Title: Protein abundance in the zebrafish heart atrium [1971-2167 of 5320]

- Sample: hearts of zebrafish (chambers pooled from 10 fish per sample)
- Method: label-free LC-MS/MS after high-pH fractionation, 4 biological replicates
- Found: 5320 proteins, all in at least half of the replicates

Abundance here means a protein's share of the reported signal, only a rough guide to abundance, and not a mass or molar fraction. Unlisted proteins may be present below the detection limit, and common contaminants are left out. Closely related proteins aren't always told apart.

rank,gene_name,protein_name,share (ppm)
1971,plekha6,"pleckstrin homology domain containing, family A member 6",21
1972,sco1,SCO1 cytochrome c oxidase assembly protein,21
1973,pora,P450 (cytochrome) oxidoreductase,21
1974,MTFP1,mitochondrial fission process 1,21
1975,eml2,echinoderm microtubule associated protein like 2,21
1976,LOC572344,nuclear mitotic apparatus protein 1,21
1977,twf1b,"twinfilin, actin-binding protein, homolog 1b",21
1978,sh3gl1b,SH3-domain GRB2-like 1b,21
1979,arpc5a,"actin related protein 2/3 complex, subunit 5A",21
1980,xpo1b,"exportin 1 (CRM1 homolog, yeast) b",21
1981,ciapin1,Anamorsin,21
1982,stat5a,signal transducer and activator of transcription 5.1,21
1983,bzw2,eIF5-mimic protein 1,21
1984,ephx1l,"epoxide hydrolase 1, like",21
1985,uba2,ubiquitin-like modifier activating enzyme 2,21
1986,acacb,acetyl-CoA carboxylase beta,21
1987,eif4g1a,"eukaryotic translation initiation factor 4 gamma, 1",21
1988,impa2,inositol(myo)-1(or 4)-monophosphatase 2,21
1989,mrpl1,mitochondrial ribosomal protein L1,21
1990,tgfbi,"transforming growth factor, beta-induced",21
1991,umps,uridine monophosphate synthetase,21
1992,nrd1a,nardilysin (N-arginine dibasic convertase),21
1993,gabarapl2,GABA(A) receptor-associated protein-like 2,21
1994,pank4,pantothenate kinase 4,21
1995,ddah2,dimethylarginine dimethylaminohydrolase 2,21
1996,naa15a,"N(alpha)-acetyltransferase 15, NatA auxiliary subunit a",21
1997,dmgdh,dimethylglycine dehydrogenase,21
1998,ly75,lymphocyte antigen 75,21
1999,eif3ja,"eukaryotic translation initiation factor 3, subunit Ja",21
2000,rhoca,"ras homolog gene family, member Ae",21
2001,cd81a,CD81 antigen,21
2002,ARMC6,armadillo repeat containing 6,20
2003,zgc:103601,,20
2004,sms,spermine synthase,20
2005,nmt1a,N-myristoyltransferase 1a,20
2006,zgc:173729,,20
2007,hibadha,3-hydroxyisobutyrate dehydrogenase a,20
2008,myl9a,"myosin, light chain 9a, regulatory",20
2009,LGALS3BP,"lectin, galactoside-binding, soluble, 3 binding protein",20
2010,tango2,transport and golgi organization 2 homolog (Drosophila),20
2011,mrps22,mitochondrial ribosomal protein S22,20
2012,cbx3a,"chromobox homolog 3a (HP1 gamma homolog, Drosophila)",20
2013,sdhc,"succinate dehydrogenase complex, subunit C, integral membrane protein",20
2014,erap1a,endoplasmic reticulum aminopeptidase 1,20
2015,kcnh6a,"potassium voltage-gated channel, subfamily H (eag-related), member 6",20
2016,eml1,echinoderm microtubule associated protein like 1,20
2017,ilf3a,interleukin enhancer binding factor 3a,20
2018,cd2ap,CD2-associated protein,20
2019,tfg,trk-fused gene,20
2020,lmf2b,lipase maturation factor 2b,20
2021,rab27a,"RAB27A, member RAS oncogene family",20
2022,tmem65,Transmembrane protein 65,20
2023,ppcs,phosphopantothenoylcysteine synthetase,20
2024,L3HYPDH,Uncharacterized protein,20
2025,zgc:77650,ADP-ribosylation factor 5,20
2026,ube4b,"ubiquitination factor E4B, UFD2 homolog (S. cerevisiae)",20
2027,alpk3a,alpha-kinase 3a,20
2028,zgc:100918,"RAB7A, member RAS oncogene family",20
2029,ubap2l,ubiquitin associated protein 2-like,20
2030,casp3a,"caspase 3, apoptosis-related cysteine protease a",20
2031,atp6v1e1b,"ATPase, H+ transporting, lysosomal, V1 subunit E isoform 1b",20
2032,map2k4a,mitogen-activated protein kinase kinase 4a,20
2033,kif4,kinesin family member 4A,20
2034,mavs,mitochondrial antiviral signaling protein,20
2035,twf2b,"twinfilin, actin-binding protein, homolog 2b (Drosophila)",20
2036,uba3,NEDD8-activating enzyme E1 catalytic subunit,20
2037,mrpl3,mitochondrial ribosomal protein L3,20
2038,nucb1,nucleobindin 1,20
2039,ccdc124,Coiled-coil domain-containing protein 124,20
2040,mecp2,methyl CpG binding protein 2,20
2041,drg2,developmentally regulated GTP binding protein 2,20
2042,tfpi2,tissue factor pathway inhibitor 2,20
2043,chp1,calcineurin-like EF hand protein 1,20
2044,lars2,"leucyl-tRNA synthetase 2, mitochondrial",20
2045,dusp22b,Dual specificity protein phosphatase 22-B,20
2046,lhpp,Phospholysine phosphohistidine inorganic pyrophosphate phosphatase,20
2047,NMI,N-myc (and STAT) interactor,20
2048,cdv3,Protein CDV3 homolog,20
2049,itgb4,"integrin, beta 4",20
2050,cstf2,"cleavage stimulation factor, 3 pre-RNA, subunit 2",20
2051,si:dkey-238c7.16,si:dkey-238c7.16,19
2052,lactb,"lactamase, beta",19
2053,snx9b,sorting nexin 9b,19
2054,sdhaf2,"Succinate dehydrogenase assembly factor 2, mitochondrial",19
2055,usp28,ubiquitin specific peptidase 28,19
2056,PAOX,polyamine oxidase (exo-N4-amino),19
2057,glg1a,golgi glycoprotein 1a,19
2058,lama5,"laminin, alpha 5",19
2059,ist1,increased sodium tolerance 1 homolog (yeast),19
2060,dynlrb1,"dynein, light chain, roadblock-type 1",19
2061,zgc:65851,,19
2062,grb2b,growth factor receptor-bound protein 2b,19
2063,srp72,signal recognition particle 72,19
2064,trim25,tripartite motif-containing 25,19
2065,msra,methionine sulfoxide reductase A,19
2066,asns,asparagine synthetase,19
2067,cnot1,"CCR4-NOT transcription complex, subunit 1",19
2068,mapkapk3,mitogen-activated protein kinase-activated protein kinase 3,19
2069,tbk1,TANK-binding kinase 1,19
2070,si:ch211-212k18.7,CD68 molecule,19
2071,ENSDARG00000092127,GTPase activating protein (SH3 domain) binding protein 2,19
2072,eef1da,"elongation factor-1, delta, a",19
2073,ppp1caa,"protein phosphatase 1, catalytic subunit, alpha isoform a",19
2074,srsf2a,serine/arginine-rich splicing factor 2a,19
2075,anxa13l,"annexin A13, like",19
2076,aldh16a1,"aldehyde dehydrogenase 16 family, member A1",19
2077,nat10,N-acetyltransferase 10,19
2078,copz1,"coatomer protein complex, subunit zeta 1",19
2079,atg3,Ubiquitin-like-conjugating enzyme ATG3,19
2080,ptpn1,"protein tyrosine phosphatase, non-receptor type 1",19
2081,wdr37,WD repeat domain 37,19
2082,creb1a,cAMP responsive element binding protein 1a,19
2083,polr2b,polymerase (RNA) II (DNA directed) polypeptide B,19
2084,ssr1,"signal sequence receptor, alpha",19
2085,znf839,zinc finger protein 839,19
2086,nup155,nucleoporin 155,19
2087,sae1,SUMO-activating enzyme subunit 1,19
2088,adi1,Acireductone dioxygenase,19
2089,higd1a,hypoxia induced gene 1,19
2090,rhag,Rhesus blood group-associated glycoprotein,19
2091,dync1li1,"dynein, cytoplasmic 1, light intermediate chain 1",18
2092,abcb8,Mitochondrial potassium channel ATP-binding subunit,18
2093,LOC572250,"calponin 1, basic, smooth muscle, b",18
2094,ccbl1,cysteine conjugate-beta lyase,18
2095,snrpb,small nuclear ribonucleoprotein polypeptides B and B1,18
2096,lin7c,lin-7 homolog C (C. elegans),18
2097,vps45,vacuolar protein sorting 45 homolog (S. cerevisiae),18
2098,slc16a3,"solute carrier family 16 (monocarboxylic acid transporters), member 3",18
2099,col1a1b,"collagen, type I, alpha 1b",18
2100,steap4,STEAP family member 4,18
2101,mesdc2,mesoderm development candidate 2,18
2102,lrrc57,leucine rich repeat containing 57,18
2103,itsn1,intersectin 1 (SH3 domain protein),18
2104,pgrmc1,progesterone receptor membrane component 1,18
2105,hddc3,HD domain containing 3,18
2106,agmat,agmatine ureohydrolase (agmatinase),18
2107,pip4k2aa,"phosphatidylinositol-5-phosphate 4-kinase, type II, alpha a",18
2108,kdsr,3-ketodihydrosphingosine reductase,18
2109,chat,Choline O-acetyltransferase,18
2110,arhgef1b,Rho guanine nucleotide exchange factor (GEF) 1b,18
2111,kcnq1,"potassium voltage-gated channel, KQT-like subfamily, member 1",18
2112,CR753886.1,Uncharacterized protein,18
2113,tpd52,tumor protein D52,18
2114,usp10,ubiquitin specific peptidase 10,18
2115,si:dkey-261h17.1,si:dkey-261h17.1,18
2116,cpne5b,copine V,18
2117,ppm1bb,"protein phosphatase, Mg2+/Mn2+ dependent, 1Bb",18
2118,prosc,proline synthetase co-transcribed homolog (bacterial),18
2119,BOLA2,bolA family member 2B,18
2120,wu:fb25h12,oxidation resistance 1a,18
2121,eif5,eukaryotic translation initiation factor 5,18
2122,mta2,"metastasis associated 1 family, member 2",18
2123,hopx,Homeodomain-only protein,18
2124,fam210aa,"family with sequence similarity 210, member A",18
2125,mlec,malectin,18
2126,hsd17b12b,Very-long-chain 3-oxoacyl-CoA reductase-B,18
2127,exoc2,exocyst complex component 2,18
2128,agfg1a,ArfGAP with FG repeats 1a,18
2129,dnajc11a,"DnaJ (Hsp40) homolog, subfamily C, member 11",18
2130,flot1a,flotillin 1a,18
2131,sec22bb,"SEC22 vesicle trafficking protein homolog B (S. cerevisiae), b",18
2132,fabp7a,"fatty acid binding protein 7, brain, a",18
2133,exoc4,exocyst complex component 4,18
2134,PDE3B,"phosphodiesterase 3B, cGMP-inhibited",18
2135,tap1,"transporter 1, ATP-binding cassette, sub-family B (MDR/TAP)",18
2136,mrpl43,mitochondrial ribosomal protein L43,18
2137,si:dkey-228a15.1,si:dkey-228a15.1,18
2138,arl9,ADP-ribosylation factor-like 9,18
2139,atp6v1c1a,V-type proton ATPase subunit C 1-A,18
2140,ptpn23b,"protein tyrosine phosphatase, non-receptor type 23, b",18
2141,rbpms2a,"RNA-binding protein, mRNA-processing factor 2a",18
2142,rbmx,"RNA binding motif protein, X-linked",18
2143,ablim2,"actin binding LIM protein family, member 2",18
2144,yap1,Transcriptional coactivator YAP1,17
2145,vps26b,Vacuolar protein sorting-associated protein 26B,17
2146,padi2,"peptidyl arginine deiminase, type II",17
2147,kif5ba,"kinesin family member 5B, a",17
2148,stmn1b,stathmin 1b,17
2149,psmd5,"proteasome (prosome, macropain) 26S subunit, non-ATPase, 5",17
2150,SNX2,sorting nexin 2,17
2151,zgc:163025,coagulation factor VII (serum prothrombin conversion accelerator),17
2152,HSCB,HscB mitochondrial iron-sulfur cluster co-chaperone,17
2153,ewsr1b,Ewing sarcoma breakpoint region 1b,17
2154,uba5,ubiquitin-like modifier activating enzyme 5,17
2155,vta1,Vps20-associated 1 homolog (S. cerevisiae),17
2156,ufd1l,ubiquitin fusion degradation 1-like,17
2157,pdap1b,pdgfa associated protein 1b,17
2158,hcfc1a,host cell factor C1a,17
2159,pitpnbl,"phosphatidylinositol transfer protein, beta, like",17
2160,sdhdb,"Succinate dehydrogenase [ubiquinone] cytochrome b small subunit B, mitochondrial",17
2161,si:dkeyp-69e1.8,si:dkeyp-69e1.8,17
2162,clint1a,clathrin interactor 1a,17
2163,pcna,Proliferating cell nuclear antigen,17
2164,chchd3b,coiled-coil-helix-coiled-coil-helix domain containing 3,17
2165,si:ch211-222l21.1,,17
2166,si:ch211-233h19.2,,17
2167,plcb3,"phospholipase C, beta 3 (phosphatidylinositol-specific)",17